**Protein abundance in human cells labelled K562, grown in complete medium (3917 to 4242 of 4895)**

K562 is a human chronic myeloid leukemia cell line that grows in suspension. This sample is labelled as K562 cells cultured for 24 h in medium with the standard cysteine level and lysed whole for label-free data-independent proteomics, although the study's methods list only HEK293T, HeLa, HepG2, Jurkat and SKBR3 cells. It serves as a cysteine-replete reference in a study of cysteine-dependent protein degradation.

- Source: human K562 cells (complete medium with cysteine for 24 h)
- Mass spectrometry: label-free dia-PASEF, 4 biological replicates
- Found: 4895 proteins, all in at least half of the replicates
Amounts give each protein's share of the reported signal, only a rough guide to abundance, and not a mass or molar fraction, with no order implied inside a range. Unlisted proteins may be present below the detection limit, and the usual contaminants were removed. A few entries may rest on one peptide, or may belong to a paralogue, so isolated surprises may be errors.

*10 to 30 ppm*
ACP2 (Lysosomal acid phosphatase) [P11117]; AMFR (E3 ubiquitin-protein ligase AMFR) [Q9UKV5]; ARAF (Serine/threonine-protein kinase A-Raf) [P10398]; ASMTL (Probable bifunctional dTTP/UTP pyrophosphatase/methyltransferase protein) [O95671]; ATG12 (Ubiquitin-like protein ATG12) [O94817]; BLOC1S1 (Biogenesis of lysosome-related organelles complex 1 subunit 1) [P78537]; BRAT1 (Integrator complex assembly factor BRAT1) [Q6PJG6]; BRCC3 (Lys-63-specific deubiquitinase BRCC36) [P46736]; CASP10 (Caspase-10) [Q92851]; CD300A (CMRF35-like molecule 8) [Q9UGN4]; CD99 (CD99 antigen) [P14209]; DDX52 (Probable ATP-dependent RNA helicase DDX52) [Q9Y2R4]; DPP9 (Dipeptidyl peptidase 9) [Q86TI2]; FCHO1 (F-BAR domain only protein 1) [O14526]; FIZ1 (Flt3-interacting zinc finger protein 1) [Q96SL8]; FOXK2 (Forkhead box protein K2) [Q01167]; JMJD6 (Bifunctional arginine demethylase and lysyl-hydroxylase JMJD6) [Q6NYC1]; LRSAM1 (E3 ubiquitin-protein ligase LRSAM1) [Q6UWE0]; LYZ (Lysozyme C) [P61626].
MLLT1 (Protein ENL) [Q03111]; MZT2A (Mitotic-spindle organizing protein 2A) [Q6P582]; NCLN (BOS complex subunit NCLN) [Q969V3]; NDUFA12 (NADH dehydrogenase [ubiquinone] 1 alpha subcomplex subunit 12) [Q9UI09]; NDUFV1 (NADH dehydrogenase [ubiquinone] flavoprotein 1, mitochondrial) [P49821]; PCF11 (Pre-mRNA cleavage complex 2 protein Pcf11) [O94913]; PKIG (cAMP-dependent protein kinase inhibitor gamma) [Q9Y2B9]; POLD4 (DNA polymerase delta subunit 4) [Q9HCU8]; PROSER3 (Proline and serine-rich protein 3) [Q2NL68]; R3HDM1 (R3H domain-containing protein 1) [Q15032]; RAD1 (Cell cycle checkpoint protein RAD1) [O60671]; RB1CC1 (RB1-inducible coiled-coil protein 1) [Q8TDY2]; RBFOX2 (RNA binding protein fox-1 homolog 2) [O43251]; RBSN (Rabenosyn-5) [Q9H1K0]; RETREG3 (Reticulophagy regulator 3) [Q86VR2]; RFC3 (Replication factor C subunit 3) [P40938]; RRAS (Ras-related protein R-Ras) [P10301]; SELPLG (P-selectin glycoprotein ligand 1) [Q14242]; SHARPIN (Sharpin) [Q9H0F6].
SHPK (Sedoheptulokinase) [Q9UHJ6]; SMG7 (Nonsense-mediated mRNA decay factor SMG7) [Q92540]; SNF8 (Vacuolar-sorting protein SNF8) [Q96H20]; SPPL2A (Signal peptide peptidase-like 2A) [Q8TCT8]; STRN3 (Striatin-3) [Q13033]; TAF5 (Transcription initiation factor TFIID subunit 5) [Q15542]; TAF8 (Transcription initiation factor TFIID subunit 8) [Q7Z7C8]; TESMIN (Tesmin) [Q9Y4I5]; TFPT (TCF3 fusion partner) [P0C1Z6]; TOR1A (Torsin-1A) [O14656]; TRAF2 (TNF receptor-associated factor 2) [Q12933]; TRPC5/TRPC4 (Short transient receptor potential channel 5) [Q9UL62]; TTI1 (TELO2-interacting protein 1 homolog) [O43156]; UGDH (UDP-glucose 6-dehydrogenase) [O60701]; USP25 (Ubiquitin carboxyl-terminal hydrolase 25) [Q9UHP3]; ZBTB8OS (Protein archease) [Q8IWT0].

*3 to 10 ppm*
AAAS (Aladin) [Q9NRG9]; AARS2 (Alanine--tRNA ligase, mitochondrial) [Q5JTZ9]; ABL2 (Tyrosine-protein kinase ABL2) [P42684]; ACADS (Short-chain specific acyl-CoA dehydrogenase, mitochondrial) [P16219]; ACOX1 (Peroxisomal acyl-coenzyme A oxidase 1) [Q15067]; ACTR1B (Beta-centractin) [P42025]; ADO (2-aminoethanethiol dioxygenase) [Q96SZ5]; AKNA (Microtubule organization protein AKNA) [Q7Z591]; ALKBH4 (Alpha-ketoglutarate-dependent dioxygenase alkB homolog 4) [Q9NXW9]; AMD1 (S-adenosylmethionine decarboxylase proenzyme) [P17707]; ANKFY1 (Rabankyrin-5) [Q9P2R3]; ANKRD11 (Ankyrin repeat domain-containing protein 11) [Q6UB99]; ANTXR2 (Anthrax toxin receptor 2) [P58335]; APC (Adenomatous polyposis coli protein) [P25054]; APMAP (Adipocyte plasma membrane-associated protein) [Q9HDC9]; ARFIP2 (Arfaptin-2) [P53365]; ARHGAP21 (Rho GTPase-activating protein 21) [Q5T5U3]; ASCC2 (Activating signal cointegrator 1 complex subunit 2) [Q9H1I8]; ATF6B (Cyclic AMP-dependent transcription factor ATF-6 beta) [Q99941]; ATL2 (Atlastin-2) [Q8NHH9]; ATP2A3 (Sarcoplasmic/endoplasmic reticulum calcium ATPase 3) [Q93084]; ATP2B1 (Plasma membrane calcium-transporting ATPase 1) [P20020]; ATP6V0A2 (V-type proton ATPase 116 kDa subunit a 2) [Q9Y487]; AXIN1 (Axin-1) [O15169]; BBX (HMG box transcription factor BBX) [Q8WY36]; BCAS1 (Breast carcinoma-amplified sequence 1) [O75363]; BCL9 (B-cell CLL/lymphoma 9 protein) [O00512]; BLOC1S6 (Biogenesis of lysosome-related organelles complex 1 subunit 6) [Q9UL45]; BRD3 (Bromodomain-containing protein 3) [Q15059]; BUB1 (Mitotic checkpoint serine/threonine-protein kinase BUB1) [O43683].
C10orf90 ((E2-independent) E3 ubiquitin-conjugating enzyme FATS) [Q96M02]; CAMSAP1 (Calmodulin-regulated spectrin-associated protein 1) [Q5T5Y3]; CBX8 (Chromobox protein homolog 8) [Q9HC52]; CCNH (Cyclin-H) [P51946]; CCNY (Cyclin-Y) [Q8ND76]; CDC23 (Cell division cycle protein 23 homolog) [Q9UJX2]; CDC27 (Cell division cycle protein 27 homolog) [P30260]; CDKN2AIPNL (CDKN2AIP N-terminal-like protein) [Q96HQ2]; CENPT (Centromere protein T) [Q96BT3]; CEP97 (Centrosomal protein of 97 kDa) [Q8IW35]; CHCHD6 (MICOS complex subunit MIC25) [Q9BRQ6]; CHEK2 (Serine/threonine-protein kinase Chk2) [O96017]; CLCN3 (H(+)/Cl(-) exchange transporter 3) [P51790]; CLEC16A (Protein CLEC16A) [Q2KHT3]; COG4 (Conserved oligomeric Golgi complex subunit 4) [Q9H9E3]; COG5 (Conserved oligomeric Golgi complex subunit 5) [Q9UP83]; CT55 (Cancer/testis antigen 55) [Q8WUE5]; CTU1 (Cytoplasmic tRNA 2-thiolation protein 1) [Q7Z7A3]; CWF19L1 (CWF19-like protein 1) [Q69YN2]; CXorf38 (Uncharacterized protein CXorf38) [Q8TB03]; CYB5R2 (NADH-cytochrome b5 reductase 2) [Q6BCY4]; DBR1 (Lariat debranching enzyme) [Q9UK59]; DCAF8 (DDB1- and CUL4-associated factor 8) [Q5TAQ9]; DDX47 (Probable ATP-dependent RNA helicase DDX47) [Q9H0S4]; DHCR7 (7-dehydrocholesterol reductase) [Q9UBM7]; DHFR (Dihydrofolate reductase) [P00374]; DHPS (Deoxyhypusine synthase) [P49366]; DHRS4/DHRS4L1 (Dehydrogenase/reductase SDR family member 4) [Q9BTZ2]; DNAJC10 (DnaJ homolog subfamily C member 10) [Q8IXB1]; DNAJC5 (DnaJ homolog subfamily C member 5) [Q9H3Z4].
DPH2 (2-(3-amino-3-carboxypropyl)histidine synthase subunit 2) [Q9BQC3]; DRG2 (Developmentally-regulated GTP-binding protein 2) [P55039]; DUS3L (tRNA-dihydrouridine(47) synthase [NAD(P)(+)]-like) [Q96G46]; DYNLL2 (Dynein light chain 2, cytoplasmic) [Q96FJ2]; EBP (3-beta-hydroxysteroid-Delta(8),Delta(7)-isomerase) [Q15125]; EFL1 (Elongation factor-like GTPase 1) [Q7Z2Z2]; EHD4 (EH domain-containing protein 4) [Q9H223]; EIF2D (Eukaryotic translation initiation factor 2D) [P41214]; ELF4 (ETS-related transcription factor Elf-4) [Q99607]; ELP5 (Elongator complex protein 5) [Q8TE02]; ENDOG (Endonuclease G, mitochondrial) [Q14249]; EP400 (E1A-binding protein p400) [Q96L91]; EPN2 (Epsin-2) [O95208]; ERBIN (Erbin) [Q96RT1]; ERLEC1 (Endoplasmic reticulum lectin 1) [Q96DZ1]; EXO1 (Exonuclease 1) [Q9UQ84]; EXOC2 (Exocyst complex component 2) [Q96KP1]; EXOC4 (Exocyst complex component 4) [Q96A65]; FAM120A (Constitutive coactivator of PPAR-gamma-like protein 1) [Q9NZB2]; FAM171A2/FAM171A1 (Protein FAM171A2) [A8MVW0]; FBXO7 (F-box only protein 7) [Q9Y3I1]; FECH (Ferrochelatase, mitochondrial) [P22830]; FHIP2A (FHF complex subunit HOOK interacting protein 2A) [Q5W0V3]; FLAD1 (FAD synthase) [Q8NFF5]; FNBP1 (Formin-binding protein 1) [Q96RU3]; FNBP1L (Formin-binding protein 1-like) [Q5T0N5]; FNTB (Protein farnesyltransferase subunit beta) [P49356]; FOXJ2 (Forkhead box protein J2) [Q9P0K8]; FXR2 (RNA-binding protein FXR2) [P51116]; GAMT (Guanidinoacetate N-methyltransferase) [Q14353].
GBA2 (Non-lysosomal glucosylceramidase) [Q9HCG7]; GCHFR (GTP cyclohydrolase 1 feedback regulatory protein) [P30047]; GDF15 (Growth/differentiation factor 15) [Q99988]; GIPC1 (PDZ domain-containing protein GIPC1) [O14908]; GIT1 (ARF GTPase-activating protein GIT1) [Q9Y2X7]; GLRX2 (Glutaredoxin-2, mitochondrial) [Q9NS18]; GMEB2 (Glucocorticoid modulatory element-binding protein 2) [Q9UKD1]; GMIP (GEM-interacting protein) [Q9P107]; GMPPA (Mannose-1-phosphate guanylyltransferase regulatory subunit alpha) [Q96IJ6]; GNA13 (Guanine nucleotide-binding protein subunit alpha-13) [Q14344]; GOLM2 (Protein GOLM2) [Q6P4E1]; GOLPH3L (Golgi phosphoprotein 3-like) [Q9H4A5]; GPN3 (GPN-loop GTPase 3) [Q9UHW5]; GPRIN1 (G protein-regulated inducer of neurite outgrowth 1) [Q7Z2K8]; GTF3C1 (General transcription factor 3C polypeptide 1) [Q12789]; HACD3 (Very-long-chain (3R)-3-hydroxyacyl-CoA dehydratase 3) [Q9P035]; HDAC5 (Histone deacetylase 5) [Q9UQL6]; HDHD2 (Haloacid dehalogenase-like hydrolase domain-containing protein 2) [Q9H0R4]; HHEX (Hematopoietically-expressed homeobox protein HHEX) [Q03014]; HIBCH (3-hydroxyisobutyryl-CoA hydrolase, mitochondrial) [Q6NVY1]; HLTF (Helicase-like transcription factor) [Q14527]; HM13 (Signal peptide peptidase) [Q8TCT9]; HS1BP3 (HCLS1-binding protein 3) [Q53T59]; HSCB (Iron-sulfur cluster co-chaperone protein HscB) [Q8IWL3]; HSD17B4 (Peroxisomal multifunctional enzyme type 2) [P51659]; IER3IP1 (Immediate early response 3-interacting protein 1) [Q9Y5U9]; IKBIP (Inhibitor of nuclear factor kappa-B kinase-interacting protein) [Q70UQ0]; IKZF5 (Zinc finger protein Pegasus) [Q9H5V7]; ING1 (Inhibitor of growth protein 1) [Q9UK53]; ISOC2 (Isochorismatase domain-containing protein 2) [Q96AB3].
JTB (Protein JTB) [O76095]; JUP (Junction plakoglobin) [P14923]; KAT7 (Histone acetyltransferase KAT7) [O95251]; KHDC4 (KH homology domain-containing protein 4) [Q7Z7F0]; KIAA0319L (Dyslexia-associated protein KIAA0319-like protein) [Q8IZA0]; KLC3 (Kinesin light chain 3) [Q6P597]; KYAT1 (Kynurenine--oxoglutarate transaminase 1) [Q16773]; LCMT1 (Leucine carboxyl methyltransferase 1) [Q9UIC8]; LDAF1 (Lipid droplet assembly factor 1) [Q96B96]; LOC402624 (C2H2-type domain-containing protein) [B7ZLF3]; LRG1 (Leucine-rich alpha-2-glycoprotein) [P02750]; LTN1 (E3 ubiquitin-protein ligase listerin) [O94822]; MAGEA1 (Melanoma-associated antigen 1) [P43355]; MEX3D (RNA-binding protein MEX3D) [Q86XN8]; MGST1 (Microsomal glutathione S-transferase 1) [P10620]; MICAL1 ([F-actin]-monooxygenase MICAL1) [Q8TDZ2]; MIDEAS (Mitotic deacetylase-associated SANT domain protein) [Q6PJG2]; MINDY2 (Ubiquitin carboxyl-terminal hydrolase MINDY-2) [Q8NBR6]; MMAB (Corrinoid adenosyltransferase MMAB) [Q96EY8]; MRFAP1L2 (MORF4 family associated protein 1 like 2) [B2RBV5]; MRPS11 (Small ribosomal subunit protein uS11m) [P82912]; MRPS25 (Small ribosomal subunit protein mS25) [P82663]; MRPS35 (Small ribosomal subunit protein mS35) [P82673]; MRTFA (Myocardin-related transcription factor A) [Q969V6]; MTFR1 (Mitochondrial fission regulator 1) [Q15390]; MTMR3 (Phosphatidylinositol-3,5-bisphosphate 3-phosphatase MTMR3) [Q13615]; MTX1 (Metaxin-1) [Q13505]; N4BP2 (NEDD4-binding protein 2) [Q86UW6]; NCKAP1 (Nck-associated protein 1) [Q9Y2A7]; NCOA3 (Nuclear receptor coactivator 3) [Q9Y6Q9].
NCOA5 (Nuclear receptor coactivator 5) [Q9HCD5]; NCOA7 (Nuclear receptor coactivator 7) [Q8NI08]; NCR3LG1 (Natural cytotoxicity triggering receptor 3 ligand 1) [Q68D85]; NDUFA13 (NADH dehydrogenase [ubiquinone] 1 alpha subcomplex subunit 13) [Q9P0J0]; NDUFA3 (NADH dehydrogenase [ubiquinone] 1 alpha subcomplex subunit 3) [O95167]; NDUFB4 (NADH dehydrogenase [ubiquinone] 1 beta subcomplex subunit 4) [O95168]; NDUFB9 (NADH dehydrogenase [ubiquinone] 1 beta subcomplex subunit 9) [Q9Y6M9]; NEU1 (Sialidase-1) [Q99519]; NMNAT1 (Nicotinamide/nicotinic acid mononucleotide adenylyltransferase 1) [Q9HAN9]; NMU (Neuromedin-U) [P48645]; NOM1 (Nucleolar MIF4G domain-containing protein 1) [Q5C9Z4]; NUF2 (Kinetochore protein Nuf2) [Q9BZD4]; OGFOD1 (Prolyl 3-hydroxylase OGFOD1) [Q8N543]; OGT (UDP-N-acetylglucosamine--peptide N-acetylglucosaminyltransferase 110 kDa subunit) [O15294]; OSBPL3 (Oxysterol-binding protein-related protein 3) [Q9H4L5]; PALS2 (Protein PALS2) [Q9NZW5]; PBX2 (Pre-B-cell leukemia transcription factor 2) [P40425]; PDE9A (High affinity cGMP-specific 3',5'-cyclic phosphodiesterase 9A) [O76083]; PECAM1 (Platelet endothelial cell adhesion molecule) [P16284]; PFKFB4 (6-phosphofructo-2-kinase/fructose-2,6-bisphosphatase 4) [Q16877]; PIK3C2A (Phosphatidylinositol 4-phosphate 3-kinase C2 domain-containing subunit alpha) [O00443]; PLCD1 (1-phosphatidylinositol 4,5-bisphosphate phosphodiesterase delta-1) [P51178]; PLD1 (Phospholipase D1) [Q13393]; POGZ (Pogo transposable element with ZNF domain) [Q7Z3K3]; PPP1R13L (RelA-associated inhibitor) [Q8WUF5]; PREPL (Prolyl endopeptidase-like) [Q4J6C6]; PRKCI (Protein kinase C iota type) [P41743]; PRUNE1 (Exopolyphosphatase PRUNE1) [Q86TP1]; PSMG4 (Proteasome assembly chaperone 4) [Q5JS54]; PSTPIP2 (Proline-serine-threonine phosphatase-interacting protein 2) [Q9H939].
PTGES2 (Prostaglandin E synthase 2) [Q9H7Z7]; PVR (Poliovirus receptor) [P15151]; PWP2 (Periodic tryptophan protein 2 homolog) [Q15269]; QTRT2 (Queuine tRNA-ribosyltransferase accessory subunit 2) [Q9H974]; RAB11FIP5 (Rab11 family-interacting protein 5) [Q9BXF6]; RAB8B (Ras-related protein Rab-8B) [Q92930]; RACGAP1 (Rac GTPase-activating protein 1) [Q9H0H5]; RB1 (Retinoblastoma-associated protein) [P06400]; RCL1 (RNA 3'-terminal phosphate cyclase-like protein) [Q9Y2P8]; REL (Proto-oncogene c-Rel) [Q04864]; REXO1 (RNA exonuclease 1 homolog) [Q8N1G1]; RIPK2 (Receptor-interacting serine/threonine-protein kinase 2) [O43353]; RNF168 (E3 ubiquitin-protein ligase RNF168) [Q8IYW5]; RNF34 (E3 ubiquitin-protein ligase RNF34) [Q969K3]; RP2 (Protein XRP2) [O75695]; RPRD1A (Regulation of nuclear pre-mRNA domain-containing protein 1A) [Q96P16]; RPS6KA1 (Ribosomal protein S6 kinase alpha-1) [Q15418]; SACM1L (Phosphatidylinositol-3-phosphatase SAC1) [Q9NTJ5]; SAMM50 (Sorting and assembly machinery component 50 homolog) [Q9Y512]; SARS2 (Serine--tRNA ligase, mitochondrial) [Q9NP81]; SCCPDH (Saccharopine dehydrogenase-like oxidoreductase) [Q8NBX0]; SDCCAG8 (Serologically defined colon cancer antigen 8) [Q86SQ7]; SDHAF3 (Succinate dehydrogenase assembly factor 3, mitochondrial) [Q9NRP4]; SEC11A (Signal peptidase complex catalytic subunit SEC11A) [P67812]; SEC24D (Protein transport protein Sec24D) [O94855]; SEC61A1 (Protein transport protein Sec61 subunit alpha isoform 1) [P61619]; SENP1 (Sentrin-specific protease 1) [Q9P0U3]; SESN2 (Sestrin-2) [P58004]; SETDB1 (Histone-lysine N-methyltransferase SETDB1) [Q15047]; SH3BP1 (SH3 domain-binding protein 1) [Q9Y3L3].
SHB (SH2 domain-containing adapter protein B) [Q15464]; SLC25A6 (ADP/ATP translocase 3) [P12236]; SLC35B2 (Adenosine 3'-phospho 5'-phosphosulfate transporter 1) [Q8TB61]; SLC39A6 (Zinc transporter ZIP6) [Q13433]; SMAD4 (Mothers against decapentaplegic homolog 4) [Q13485]; SMARCB1 (SWI/SNF-related matrix-associated actin-dependent regulator of chromatin subfamily B member 1) [Q12824]; SMG9 (Nonsense-mediated mRNA decay factor SMG9) [Q9H0W8]; SPNS1 (Protein spinster homolog 1) [Q9H2V7]; SREBF2 (Sterol regulatory element-binding protein 2) [Q12772]; STRBP (Spermatid perinuclear RNA-binding protein) [Q96SI9]; STT3B (Dolichyl-diphosphooligosaccharide--protein glycosyltransferase subunit STT3B) [Q8TCJ2]; STXBP3 (Syntaxin-binding protein 3) [O00186]; SUOX (Sulfite oxidase, mitochondrial) [P51687]; TAF13 (Transcription initiation factor TFIID subunit 13) [Q15543]; TAF2 (Transcription initiation factor TFIID subunit 2) [Q6P1X5]; TAF4 (Transcription initiation factor TFIID subunit 4) [O00268]; TANGO2 (Transport and Golgi organization protein 2 homolog) [Q6ICL3]; TAOK3 (Serine/threonine-protein kinase TAO3) [Q9H2K8]; TDP2 (Tyrosyl-DNA phosphodiesterase 2) [O95551]; THAP11 (THAP domain-containing protein 11) [Q96EK4]; THG1L (Probable tRNA(His) guanylyltransferase) [Q9NWX6]; TIAL1 (Nucleolysin TIAR) [Q01085]; TIMM23/TIMM23B (Mitochondrial import inner membrane translocase subunit Tim23) [O14925]; TMEM14C (Transmembrane protein 14C) [Q9P0S9]; TMEM33 (Transmembrane protein 33) [P57088]; TMEM43 (Transmembrane protein 43) [Q9BTV4]; TMEM70 (Transmembrane protein 70, mitochondrial) [Q9BUB7]; TMEM9 (Proton-transporting V-type ATPase complex assembly regulator TMEM9) [Q9P0T7]; TMEM97 (Sigma intracellular receptor 2) [Q5BJF2]; TNFRSF10A (Tumor necrosis factor receptor superfamily member 10A) [O00220].
TNRC6A (Trinucleotide repeat-containing gene 6A protein) [Q8NDV7]; TOLLIP (Toll-interacting protein) [Q9H0E2]; TOM1L1 (TOM1-like protein 1) [O75674]; TRAPPC1 (Trafficking protein particle complex subunit 1) [Q9Y5R8]; TRIM65 (E3 ubiquitin-protein ligase TRIM65) [Q6PJ69]; TUBA1A (Tubulin alpha-1A chain) [Q71U36]; UBALD1 (UBA-like domain-containing protein 1) [Q8TB05]; UBALD2 (UBA-like domain-containing protein 2) [Q8IYN6]; UBE2L6 (Ubiquitin/ISG15-conjugating enzyme E2 L6) [O14933]; UQCC3 (Ubiquinol-cytochrome-c reductase complex assembly factor 3) [Q6UW78]; UXT (Protein UXT) [Q9UBK9]; VIRMA (Protein virilizer homolog) [Q69YN4]; VPS33A (Vacuolar protein sorting-associated protein 33A) [Q96AX1]; VPS36 (Vacuolar protein-sorting-associated protein 36) [Q86VN1]; VPS37B (Vacuolar protein sorting-associated protein 37B) [Q9H9H4]; VPS51 (Vacuolar protein sorting-associated protein 51 homolog) [Q9UID3]; VRK3 (Serine/threonine-protein kinase VRK3) [Q8IV63]; VSIR (V-type immunoglobulin domain-containing suppressor of T-cell activation) [Q9H7M9]; WDR75 (WD repeat-containing protein 75) [Q8IWA0]; XPO6 (Exportin-6) [Q96QU8]; XRN1 (5'-3' exoribonuclease 1) [Q8IZH2]; YRDC (Threonylcarbamoyl-AMP synthase) [Q86U90]; ZBTB7B (Zinc finger and BTB domain-containing protein 7B) [O15156]; ZC3H7B (Zinc finger CCCH domain-containing protein 7B) [Q9UGR2]; ZFP64 (Zinc finger protein 64) [Q9NTW7]; ZKSCAN3 (Zinc finger protein with KRAB and SCAN domains 3) [Q9BRR0]; ZNF131 (Zinc finger protein 131) [P52739]; ZNF687 (Zinc finger protein 687) [Q8N1G0]; ZNF771 (Zinc finger protein 771) [Q7L3S4]; ZNF800 (Zinc finger protein 800) [Q2TB10].
ZNHIT2 (Zinc finger HIT domain-containing protein 2) [Q9UHR6]; ZWILCH (Protein zwilch homolog) [Q9H900].